# Proteome of CD3/CD28-stimulated blood T cells from rheumatoid arthritis patients with inadequate methotrexate response (Homo sapiens), vehicle control [1-425 of 3406]

Pan T cells were isolated by negative magnetic selection from frozen peripheral blood mononuclear cells. The donors had rheumatoid arthritis and still had moderate or high disease activity after at least three months of methotrexate, the standard anti-folate drug. The cells were stimulated with anti-CD3/CD28 beads in a plasma-like medium and received only the DMSO vehicle for 24 hours, as the untreated reference for drug comparisons.

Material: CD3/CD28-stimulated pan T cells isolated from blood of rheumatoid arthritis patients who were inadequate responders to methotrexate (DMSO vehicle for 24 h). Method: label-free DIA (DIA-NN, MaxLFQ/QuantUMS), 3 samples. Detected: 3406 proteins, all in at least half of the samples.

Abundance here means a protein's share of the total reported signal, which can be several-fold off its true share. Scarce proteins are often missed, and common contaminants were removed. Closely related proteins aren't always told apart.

H2AX (Histone H2AX): 7.5%; H4C1 (Histone H4): 6.6%; H3-3A (Histone H3.3): 4.4%; H2BC5 (Histone H2B type 1-D): 4.2%; H1-2 (Histone H1.2): 2.2%; ACTB (Actin, cytoplasmic 1): 2.1%; H1-5 (Histone H1.5): 2%; RPS27A (Ubiquitin-ribosomal protein eS31 fusion protein): 1.1%; H2AC11/H2AC12/H2AC14/… (Histone H2A type 1): 0.73%; GAPDH (Glyceraldehyde-3-phosphate dehydrogenase): 0.68%; HSP90AA1 (Heat shock protein HSP 90-alpha): 0.67%; ENO1 (Alpha-enolase): 0.66%; LDHA (L-lactate dehydrogenase A chain): 0.65%; H2BC21 (Histone H2B type 2-E): 0.65%; EEF1A1 (Elongation factor 1-alpha 1): 0.61%; H1-4 (Histone H1.4): 0.57%; HSPA9 (Stress-70 protein, mitochondrial): 0.53%; HSP90B1 (Endoplasmin): 0.51%; MYH9 (Myosin-9): 0.5%; VIM (Vimentin): 0.49%; HSP90AB1 (Heat shock protein HSP 90-beta): 0.43%; PKM (Pyruvate kinase PKM): 0.41%; HSPA8 (Heat shock cognate 71 kDa protein): 0.4%; HNRNPA2B1 (Heterogeneous nuclear ribonucleoproteins A2/B1): 0.4%; CORO1A (Coronin-1A): 0.39%; HMGB1 (High mobility group protein B1): 0.39%; TUBA1C (Tubulin alpha-1C chain): 0.39%; H1-3 (Histone H1.3): 0.37%.
PFN1 (Profilin-1): 0.37%; MSN (Moesin): 0.35%; H2AC21 (Histone H2A type 2-B): 0.3%; CFL1 (Cofilin-1): 0.29%; EEF2 (Elongation factor 2): 0.29%; HNRNPA1 (Heterogeneous nuclear ribonucleoprotein A1): 0.27%; HSPA5 (Endoplasmic reticulum chaperone BiP): 0.26%; RAN (GTP-binding nuclear protein Ran): 0.26%; ALDOA (Fructose-bisphosphate aldolase A): 0.26%; FLNA (Filamin-A): 0.24%; LDHB (L-lactate dehydrogenase B chain): 0.24%; NPM1 (Nucleophosmin): 0.24%; H2AZ2/H2AZ1 (Histone H2A.V): 0.23%; HNRNPD (Heterogeneous nuclear ribonucleoprotein D0): 0.23%; RPS8 (Small ribosomal subunit protein eS8): 0.23%; NCL (Nucleolin): 0.22%; RAP1A (Ras-related protein Rap-1A): 0.21%; GZMH (Granzyme H): 0.21%; LCP1 (Plastin-2): 0.21%; CAP1 (Adenylyl cyclase-associated protein 1): 0.21%; TUBB (Tubulin beta chain): 0.21%; HLA-A (HLA class I histocompatibility antigen, A alpha chain): 0.2%; HMGN2 (Non-histone chromosomal protein HMG-17): 0.2%; RPS14 (Small ribosomal subunit protein uS11): 0.19%; RPL31 (Large ribosomal subunit protein eL31): 0.19%; ANXA2 (Annexin A2): 0.19%; ACLY (ATP-citrate synthase): 0.19%; ANXA1 (Annexin A1): 0.19%.
RPS18 (Small ribosomal subunit protein uS13): 0.19%; PGK1 (Phosphoglycerate kinase 1): 0.18%; HNRNPU (Heterogeneous nuclear ribonucleoprotein U): 0.18%; APOE (Apolipoprotein E): 0.18%; RPS3 (Small ribosomal subunit protein uS3): 0.18%; CALR (Calreticulin): 0.17%; TUBB1 (Tubulin beta-1 chain): 0.17%; MPO (Myeloperoxidase): 0.17%; PPIA (Peptidyl-prolyl cis-trans isomerase A): 0.17%; ATP5F1A (ATP synthase F(1) complex subunit alpha, mitochondrial): 0.17%; ANXA6 (Annexin A6): 0.17%; TNPO1 (Transportin-1): 0.17%; SLC25A3 (Solute carrier family 25 member 3): 0.17%; SLC25A6 (ADP/ATP translocase 3): 0.17%; RPS20 (Small ribosomal subunit protein uS10): 0.17%; YWHAZ (14-3-3 protein zeta/delta): 0.17%; C3 (Complement C3): 0.17%; HNRNPC (Heterogeneous nuclear ribonucleoproteins C1/C2): 0.16%; RPS6 (Small ribosomal subunit protein eS6): 0.16%; HNRNPA3 (Heterogeneous nuclear ribonucleoprotein A3): 0.16%; DEFA1/DEFA3 (Neutrophil defensin 1): 0.16%; RPL14 (Large ribosomal subunit protein eL14): 0.16%; TUBA4A (Tubulin alpha-4A chain): 0.16%; RPS27 (Small ribosomal subunit protein eS27): 0.16%; PSME2 (Proteasome activator complex subunit 2): 0.16%; ACTN1 (Alpha-actinin-1): 0.16%; HMGA1 (High mobility group protein HMG-I/HMG-Y): 0.16%; RPS2 (Small ribosomal subunit protein uS5): 0.15%.
RPS25 (Small ribosomal subunit protein eS25): 0.15%; RPS3A (Small ribosomal subunit protein eS1): 0.15%; RTRAF (RNA transcription, translation and transport factor protein): 0.15%, seen in 2 of 3; RPS19 (Small ribosomal subunit protein eS19): 0.15%; RPL7A (Large ribosomal subunit protein eL8): 0.15%; VCL (Vinculin): 0.15%; RPS5 (Small ribosomal subunit protein uS7): 0.15%; FERMT3 (Fermitin family homolog 3): 0.14%; ACTN4 (Alpha-actinin-4): 0.14%; STOM (Stomatin): 0.14%; RPS4X (Small ribosomal subunit protein eS4, X isoform): 0.14%; ARHGDIA (Rho GDP-dissociation inhibitor 1): 0.14%; TLN1 (Talin-1): 0.13%; RPL15 (Large ribosomal subunit protein eL15): 0.13%; RPS9 (Small ribosomal subunit protein uS4): 0.13%; RPS13 (Small ribosomal subunit protein uS15): 0.13%; ACTR3 (Actin-related protein 3): 0.13%; HMGB2 (High mobility group protein B2): 0.13%; HLA-B (HLA class I histocompatibility antigen, B alpha chain): 0.13%; TPI1 (Triosephosphate isomerase): 0.13%; SUB1 (Activated RNA polymerase II transcriptional coactivator p15): 0.13%; RPL23A (Large ribosomal subunit protein uL23): 0.13%; RPL12 (Large ribosomal subunit protein uL11): 0.13%; HSPD1 (60 kDa heat shock protein, mitochondrial): 0.13%; APMAP (Adipocyte plasma membrane-associated protein): 0.12%; ARHGDIB (Rho GDP-dissociation inhibitor 2): 0.12%; HLA-C (HLA class I histocompatibility antigen, C alpha chain): 0.12%; EIF4A3 (Eukaryotic initiation factor 4A-III): 0.12%.
GSN (Gelsolin): 0.12%; MYL12B/MYL12A (Myosin regulatory light chain 12B): 0.12%; RPL36 (Large ribosomal subunit protein eL36): 0.12%; HNRNPK (Heterogeneous nuclear ribonucleoprotein K): 0.12%; RPS15A (Small ribosomal subunit protein uS8): 0.12%; RPL8 (Large ribosomal subunit protein uL2): 0.12%; RPL27A (Large ribosomal subunit protein uL15): 0.12%; RPL13A (Large ribosomal subunit protein uL13): 0.12%; RAC2 (Ras-related C3 botulinum toxin substrate 2): 0.12%; PLEK (Pleckstrin): 0.11%; TUBB2A (Tubulin beta-2A chain): 0.11%; RPL5 (Large ribosomal subunit protein uL18): 0.11%; RPL18 (Large ribosomal subunit protein eL18): 0.11%; RPS23 (Small ribosomal subunit protein uS12): 0.11%; AHSA1 (Activator of 90 kDa heat shock protein ATPase homolog 1): 0.11%; SFPQ (Splicing factor, proline- and glutamine-rich): 0.11%; YBX1 (Y-box-binding protein 1): 0.11%; RPS16 (Small ribosomal subunit protein uS9): 0.11%; ITGB3 (Integrin beta-3): 0.11%; YWHAH (14-3-3 protein eta): 0.11%; XRCC6 (X-ray repair cross-complementing protein 6): 0.11%; RPL3 (Large ribosomal subunit protein uL3): 0.11%; RPL23 (Large ribosomal subunit protein uL14): 0.11%; ACTR2 (Actin-related protein 2): 0.11%; RBPJ (Recombining binding protein suppressor of hairless): 0.11%; RPL17 (Large ribosomal subunit protein uL22): 0.11%; RPS7 (Small ribosomal subunit protein eS7): 0.1%; PDIA3 (Protein disulfide-isomerase A3): 0.1%.
RPL10A (Large ribosomal subunit protein uL1): 0.1%; RPL21 (Large ribosomal subunit protein eL21): 0.1%; RPL26 (Large ribosomal subunit protein uL24): 0.1%; RPL35A (Large ribosomal subunit protein eL33): 0.1%; RPL10 (Large ribosomal subunit protein uL16): 0.1%; EIF4A1 (Eukaryotic initiation factor 4A-I): 0.1%; RAP1B (Ras-related protein Rap-1b): 0.1%; SRSF7 (Serine/arginine-rich splicing factor 7): 0.1%; RPL7 (Large ribosomal subunit protein uL30): 0.1%; RTN4 (Reticulon-4): 0.1%; RPS10 (Small ribosomal subunit protein eS10): 0.1%; PDCD6IP (Programmed cell death 6-interacting protein): 0.098%; RPL11 (Large ribosomal subunit protein uL5): 0.098%; ARL6IP5 (PRA1 family protein 3): 0.097%; LMNA (Prelamin-A/C): 0.097%; RPS26 (Small ribosomal subunit protein eS26): 0.097%; RPS24 (Small ribosomal subunit protein eS24): 0.097%; RPL6 (Large ribosomal subunit protein eL6): 0.097%; RPL4 (Large ribosomal subunit protein uL4): 0.096%; HMGN4 (High mobility group nucleosome-binding domain-containing protein 4): 0.095%; RPL18A (Large ribosomal subunit protein eL20): 0.095%; CANX (Calnexin): 0.094%; RPS11 (Small ribosomal subunit protein uS17): 0.094%; RPS28 (Small ribosomal subunit protein eS28): 0.094%; WARS1 (Tryptophan--tRNA ligase, cytoplasmic): 0.093%; RPL13 (Large ribosomal subunit protein eL13): 0.093%; EEF1G (Elongation factor 1-gamma): 0.091%; RPLP0 (Large ribosomal subunit protein uL10): 0.091%.
MACROH2A1 (Core histone macro-H2A.1): 0.089%; RAB14 (Ras-related protein Rab-14): 0.088%; THBS1 (Thrombospondin-1): 0.088%; EZR (Ezrin): 0.087%; SERBP1 (SERPINE1 mRNA-binding protein 1): 0.087%; CD9 (CD9 antigen): 0.086%; PPIB (Peptidyl-prolyl cis-trans isomerase B): 0.086%; RPS15 (Small ribosomal subunit protein uS19): 0.086%; ALDOC (Fructose-bisphosphate aldolase C): 0.086%; PGAM1 (Phosphoglycerate mutase 1): 0.086%; RPL35 (Large ribosomal subunit protein uL29): 0.085%; PCBP1 (Poly(rC)-binding protein 1): 0.084%; RPL36A (Large ribosomal subunit protein eL42): 0.084%; VCP (Transitional endoplasmic reticulum ATPase): 0.084%; RPL27 (Large ribosomal subunit protein eL27): 0.083%; RPL22 (Large ribosomal subunit protein eL22): 0.083%; DEK (Protein DEK): 0.082%; SRSF3 (Serine/arginine-rich splicing factor 3): 0.082%; HNRNPH1 (Heterogeneous nuclear ribonucleoprotein H): 0.081%; RPL24 (Large ribosomal subunit protein eL24): 0.081%; HNRNPM (Heterogeneous nuclear ribonucleoprotein M): 0.081%; RPL19 (Large ribosomal subunit protein eL19): 0.079%; CAVIN2 (Caveolae-associated protein 2): 0.079%; RPL32 (Large ribosomal subunit protein eL32): 0.078%; RPL34 (Large ribosomal subunit protein eL34): 0.078%; VDAC1 (Non-selective voltage-gated ion channel VDAC1): 0.078%; ITGB2 (Integrin beta-2): 0.077%; RBMX (RNA-binding motif protein, X chromosome): 0.077%.
RACK1 (Small ribosomal subunit protein RACK1): 0.077%; TKT (Transketolase): 0.076%; ATP5F1B (ATP synthase F(1) complex subunit beta, mitochondrial): 0.076%; HNRNPR (Heterogeneous nuclear ribonucleoprotein R): 0.076%; ARPC1B (Actin-related protein 2/3 complex subunit 1B): 0.076%; FBL (rRNA 2'-O-methyltransferase fibrillarin): 0.075%; SET (Protein SET): 0.075%; HMGB3 (High mobility group protein B3): 0.075%; PHB2 (Prohibitin-2): 0.075%; GP1BB (Platelet glycoprotein Ib beta chain): 0.075%; MYL9 (Myosin regulatory light polypeptide 9): 0.074%; ARPC2 (Actin-related protein 2/3 complex subunit 2): 0.074%; PTBP1 (Polypyrimidine tract-binding protein 1): 0.074%; SCAF11 (Protein SCAF11): 0.074%; TMA7 (Translation machinery-associated protein 7): 0.073%; RPS17 (Small ribosomal subunit protein eS17): 0.073%; RPL29 (Large ribosomal subunit protein eL29): 0.073%; RHOA (Transforming protein RhoA): 0.072%; YWHAB (14-3-3 protein beta/alpha): 0.072%; MDH2 (Malate dehydrogenase, mitochondrial): 0.072%; GARS1 (Glycine--tRNA ligase): 0.071%; DDX5 (Probable ATP-dependent RNA helicase DDX5): 0.071%; NAP1L4 (Nucleosome assembly protein 1-like 4): 0.071%; NME1 (Nucleoside diphosphate kinase A): 0.07%; SLC2A3 (Solute carrier family 2, facilitated glucose transporter member 3): 0.07%; SYNCRIP (Heterogeneous nuclear ribonucleoprotein Q): 0.07%; NACA (Nascent polypeptide-associated complex subunit alpha, muscle-specific form): 0.07%; CCT7 (T-complex protein 1 subunit eta): 0.07%.
RBM14 (RNA-binding protein 14): 0.07%; CAPZB (F-actin-capping protein subunit beta): 0.069%; RPL30 (Large ribosomal subunit protein eL30): 0.069%; PRDX2 (Peroxiredoxin-2): 0.069%; LARP1 (La-related protein 1): 0.069%; COTL1 (Coactosin-like protein): 0.068%; LMNB1 (Lamin-B1): 0.068%; AZU1 (Azurocidin): 0.068%; GPI (Glucose-6-phosphate isomerase): 0.067%; PA2G4 (Proliferation-associated protein 2G4): 0.066%; ABCF1 (ATP-binding cassette sub-family F member 1): 0.066%; ATP2A3 (Sarcoplasmic/endoplasmic reticulum calcium ATPase 3): 0.065%; WDR1 (WD repeat-containing protein 1): 0.065%; BCAP31 (B-cell receptor-associated protein 31): 0.065%; HMGN1 (Non-histone chromosomal protein HMG-14): 0.065%; HNRNPF (Heterogeneous nuclear ribonucleoprotein F): 0.064%; ADK (Adenosine kinase): 0.064%; VDAC3 (Non-selective voltage-gated ion channel VDAC3): 0.064%; SNRPD3 (Small nuclear ribonucleoprotein Sm D3): 0.064%; TRAP1 (Heat shock protein 75 kDa, mitochondrial): 0.064%; RPL38 (Large ribosomal subunit protein eL38): 0.064%; HNRNPDL (Heterogeneous nuclear ribonucleoprotein D-like): 0.063%; FUS (RNA-binding protein FUS): 0.063%; GBP1 (Guanylate-binding protein 1): 0.063%; TUBB4A (Tubulin beta-4A chain): 0.063%; TMEM109 (Voltage-gated monoatomic cation channel TMEM109): 0.062%; SRSF1 (Serine/arginine-rich splicing factor 1): 0.061%; PABPC1 (Polyadenylate-binding protein 1): 0.061%.
DDX39A (ATP-dependent RNA helicase DDX39A): 0.061%; NONO (Non-POU domain-containing octamer-binding protein): 0.059%; LUC7L2 (Putative RNA-binding protein Luc7-like 2): 0.059%; DDX21 (Nucleolar RNA helicase 2): 0.059%; SNRPD2 (Small nuclear ribonucleoprotein Sm D2): 0.059%; SRSF2 (Serine/arginine-rich splicing factor 2): 0.059%; DNM2 (Dynamin-2): 0.059%; MDH1 (Malate dehydrogenase, cytoplasmic): 0.058%; PLEC (Plectin): 0.058%; PTPN6 (Tyrosine-protein phosphatase non-receptor type 6): 0.057%; TCP1 (T-complex protein 1 subunit alpha): 0.057%; RPL28 (Large ribosomal subunit protein eL28): 0.057%; HSPA1L (Heat shock 70 kDa protein 1-like): 0.057%; APEX1 (DNA repair nuclease/redox regulator APEX1): 0.056%; TALDO1 (Transaldolase): 0.056%; IDH2 (Isocitrate dehydrogenase [NADP], mitochondrial): 0.056%; ATP1A1 (Sodium/potassium-transporting ATPase subunit alpha-1): 0.056%; GNAI2 (Guanine nucleotide-binding protein G(i) subunit alpha-2): 0.056%; ACO2 (Aconitate hydratase, mitochondrial): 0.056%; SAMHD1 (Deoxynucleoside triphosphate triphosphohydrolase SAMHD1): 0.055%; RAB10 (Ras-related protein Rab-10): 0.055%; CCT2 (T-complex protein 1 subunit beta): 0.055%; EIF1AX (Eukaryotic translation initiation factor 1A, X-chromosomal): 0.055%; LAMP1 (Lysosome-associated membrane glycoprotein 1): 0.055%; PGM2 (Phosphopentomutase): 0.054%; DHX9 (ATP-dependent RNA helicase A): 0.054%; SEPTIN7 (Septin-7): 0.054%; H1-10 (Histone H1.10): 0.054%.
UBXN1 (UBX domain-containing protein 1): 0.054%; DARS1 (Aspartate--tRNA ligase, cytoplasmic): 0.054%; CDC42 (Cell division control protein 42 homolog): 0.054%; ARF3/ARF1 (ADP-ribosylation factor 3): 0.053%; CCT3 (T-complex protein 1 subunit gamma): 0.053%; PRDX1 (Peroxiredoxin-1): 0.052%; GDI2 (Rab GDP dissociation inhibitor beta): 0.052%; ATP5IF1 (ATPase inhibitor, mitochondrial): 0.051%; ACTG1 (Actin, cytoplasmic 2): 0.051%; ELANE (Neutrophil elastase): 0.051%; VDAC2 (Non-selective voltage-gated ion channel VDAC2): 0.051%; RPL9 (Large ribosomal subunit protein uL6): 0.05%; XPOT (Exportin-T): 0.05%; ITGA2B (Integrin alpha-IIb): 0.05%; ILF3 (Interleukin enhancer-binding factor 3): 0.05%; PTPRC (Receptor-type tyrosine-protein phosphatase C): 0.05%; RUVBL2 (RuvB-like 2): 0.05%; XRCC5 (X-ray repair cross-complementing protein 5): 0.05%; CAMP (Cathelicidin antimicrobial peptide): 0.049%; SEH1L (Nucleoporin SEH1): 0.049%; SNRPD1 (Small nuclear ribonucleoprotein Sm D1): 0.049%; STAT5A (Signal transducer and activator of transcription 5A): 0.049%; PAFAH1B1 (Platelet-activating factor acetylhydrolase IB subunit beta): 0.049%; TMPO (Lamina-associated polypeptide 2, isoform alpha): 0.048%; ANP32B (Acidic leucine-rich nuclear phosphoprotein 32 family member B): 0.048%; H2AC4/H2AC25 (Histone H2A type 1-B/E): 0.048%; LCN2 (Neutrophil gelatinase-associated lipocalin): 0.048%; GLUD1 (Glutamate dehydrogenase 1, mitochondrial): 0.048%.
PRDX4 (Peroxiredoxin-4): 0.048%; NOP58 (Nucleolar protein 58): 0.048%; TUFM (Elongation factor Tu, mitochondrial): 0.047%; PLS1 (Plastin-1): 0.047%; CCT6A (T-complex protein 1 subunit zeta): 0.047%; SERPINB9 (Serpin B9): 0.046%; NME2 (Nucleoside diphosphate kinase B): 0.046%; TPM4 (Tropomyosin alpha-4 chain): 0.046%; PYGB (Glycogen phosphorylase, brain form): 0.046%; GNL1 (Guanine nucleotide-binding protein-like 1): 0.046%; AHNAK (Neuroblast differentiation-associated protein AHNAK): 0.046%; PSMA7 (Proteasome subunit alpha type-7): 0.045%; KTN1 (Kinectin): 0.045%; CCT8 (T-complex protein 1 subunit theta): 0.045%; SRP14 (Signal recognition particle 14 kDa protein): 0.045%; LYZ (Lysozyme C): 0.045%; YWHAG (14-3-3 protein gamma): 0.045%; CAPZA1 (F-actin-capping protein subunit alpha-1): 0.045%; ME2 (NAD-dependent malic enzyme, mitochondrial): 0.045%; NAMPT (Nicotinamide phosphoribosyltransferase): 0.044%; SEPTIN9 (Septin-9): 0.044%; HNRNPL (Heterogeneous nuclear ribonucleoprotein L): 0.044%; CYB5R3 (NADH-cytochrome b5 reductase 3): 0.044%; HK1 (Hexokinase-1): 0.044%; PSMA1 (Proteasome subunit alpha type-1): 0.044%; DDX3X (ATP-dependent RNA helicase DDX3X): 0.043%; POP1 (Ribonucleases P/MRP protein subunit POP1): 0.043%; SSB (Lupus La protein): 0.043%.
NOP56 (Nucleolar protein 56): 0.043%; SRSF5 (Serine/arginine-rich splicing factor 5): 0.043%; UBA1 (Ubiquitin-like modifier-activating enzyme 1): 0.043%; TARS1 (Threonine--tRNA ligase 1, cytoplasmic): 0.042%; ARPC4 (Actin-related protein 2/3 complex subunit 4): 0.042%; PTGES3 (Prostaglandin E synthase 3): 0.042%; BTF3 (Transcription factor BTF3): 0.042%; CCT4 (T-complex protein 1 subunit delta): 0.042%; DDX39B (Spliceosome RNA helicase DDX39B): 0.042%; HNRNPUL1 (Heterogeneous nuclear ribonucleoprotein U-like protein 1): 0.041%; CBX3 (Chromobox protein homolog 3): 0.041%; RAB7A (Ras-related protein Rab-7a): 0.041%; HNRNPUL2 (Heterogeneous nuclear ribonucleoprotein U-like protein 2): 0.041%; NAP1L1 (Nucleosome assembly protein 1-like 1): 0.041%; EIF3A (Eukaryotic translation initiation factor 3 subunit A): 0.041%; CD2 (T-cell surface antigen CD2): 0.041%; MAT2A (S-adenosylmethionine synthase isoform type-2): 0.041%; PRF1 (Perforin-1): 0.041%; CTSG (Cathepsin G): 0.041%; SQOR (Sulfide:quinone oxidoreductase, mitochondrial): 0.041%; SLC25A5 (ADP/ATP translocase 2): 0.041%; PABPC4 (Polyadenylate-binding protein 4): 0.04%; TPM3 (Tropomyosin alpha-3 chain): 0.04%; ATP2A2 (Sarcoplasmic/endoplasmic reticulum calcium ATPase 2): 0.04%; IMPDH2 (Inosine-5'-monophosphate dehydrogenase 2): 0.04%; EHD1 (EH domain-containing protein 1): 0.04%; CD44 (CD44 antigen): 0.04%; RBM8A (RNA-binding protein 8A): 0.04%.
HSPA1A/HSPA1B (Heat shock 70 kDa protein 1A): 0.04%; IQGAP1 (Ras GTPase-activating-like protein IQGAP1): 0.04%; PARVB (Beta-parvin): 0.04%; PSMA6 (Proteasome subunit alpha type-6): 0.04%; HP1BP3 (Heterochromatin protein 1-binding protein 3): 0.039%; CLTC (Clathrin heavy chain 1): 0.039%; SUMO2 (Small ubiquitin-related modifier 2): 0.039%; GNB1 (Guanine nucleotide-binding protein G(I)/G(S)/G(T) subunit beta-1): 0.039%; KHDRBS1 (KH domain-containing, RNA-binding, signal transduction-associated protein 1): 0.039%; LIMS1 (LIM and senescent cell antigen-like-containing domain protein 1): 0.039%; PARP1 (Poly [ADP-ribose] polymerase 1): 0.039%; MCM4 (DNA replication licensing factor MCM4): 0.039%; SDHA (Succinate dehydrogenase [ubiquinone] flavoprotein subunit, mitochondrial): 0.039%; STIP1 (Stress-induced-phosphoprotein 1): 0.038%; HNRNPAB (Heterogeneous nuclear ribonucleoprotein A/B): 0.038%; SPTAN1 (Spectrin alpha chain, non-erythrocytic 1): 0.038%; HADHA (Trifunctional enzyme subunit alpha, mitochondrial): 0.038%; ALYREF (THO complex subunit 4): 0.038%; RBM3 (RNA-binding protein 3): 0.038%; FAM98B (Protein FAM98B): 0.038%; RHOG (Rho-related GTP-binding protein RhoG): 0.037%; GOT2 (Aspartate aminotransferase, mitochondrial): 0.037%; HSPA6 (Heat shock 70 kDa protein 6): 0.037%; SEPTIN6 (Septin-6): 0.037%; PSMB1 (Proteasome subunit beta type-1): 0.037%; SEC22B (Vesicle-trafficking protein SEC22b): 0.037%; RAB21 (Ras-related protein Rab-21): 0.037%; FABP5 (Fatty acid-binding protein 5): 0.037%.
NUP98 (Nuclear pore complex protein Nup98-Nup96): 0.037%; CS (Citrate synthase, mitochondrial): 0.036%; EWSR1 (RNA-binding protein EWS): 0.036%; PRMT1 (Protein arginine N-methyltransferase 1): 0.036%; ACTN2 (Alpha-actinin-2): 0.036%; ADAR (Double-stranded RNA-specific adenosine deaminase): 0.036%; RPS29 (Small ribosomal subunit protein uS14): 0.036%; TUBB4B (Tubulin beta-4B chain): 0.036%; PPP1CA (Serine/threonine-protein phosphatase PP1-alpha catalytic subunit): 0.035%; BPI (Bactericidal permeability-increasing protein): 0.035%; HARS1 (Histidine--tRNA ligase, cytoplasmic): 0.035%; SND1 (Staphylococcal nuclease domain-containing protein 1): 0.035%; NDUFS5 (NADH dehydrogenase [ubiquinone] iron-sulfur protein 5): 0.035%; EIF3H (Eukaryotic translation initiation factor 3 subunit H): 0.035%; SERPINB1 (Leukocyte elastase inhibitor): 0.034%; PSMC5 (26S proteasome regulatory subunit 8): 0.034%; HSP90AB4P (Putative heat shock protein HSP 90-beta 4): 0.034%; DDX18 (ATP-dependent RNA helicase DDX18): 0.034%; CD36 (Platelet glycoprotein 4): 0.034%; PFKP (ATP-dependent 6-phosphofructokinase, platelet type): 0.034%; ANXA11 (Annexin A11): 0.034%; DHX15 (ATP-dependent RNA helicase DHX15): 0.034%; PDIA6 (Protein disulfide-isomerase A6): 0.034%; RAB1A (Ras-related protein Rab-1A): 0.034%; AIFM1 (Apoptosis-inducing factor 1, mitochondrial): 0.034%; CLIC1 (Chloride intracellular channel protein 1): 0.034%; HSPH1 (Heat shock protein 105 kDa): 0.033%; PNP (Purine nucleoside phosphorylase): 0.033%.
AHCY (Adenosylhomocysteinase): 0.033%; ESYT2 (Extended synaptotagmin-2): 0.033%; STRBP (Spermatid perinuclear RNA-binding protein): 0.033%; PEBP1 (Phosphatidylethanolamine-binding protein 1): 0.033%; PRKACB (cAMP-dependent protein kinase catalytic subunit beta): 0.033%.

Histones dominate the top of the list, with actin, glycolytic enzymes and heat shock proteins close behind, which is typical of stimulated lymphocytes. Granzyme H (GZMH) ranks among the most abundant proteins, pointing to a sizeable cytotoxic T-cell component in these patients' blood T cells. Coagulation factor XIII A chain (F13A1), a platelet and monocyte protein, also ranks high, suggesting some carryover of non-T material. The donors had received methotrexate before sampling, so prior treatment may shape this profile.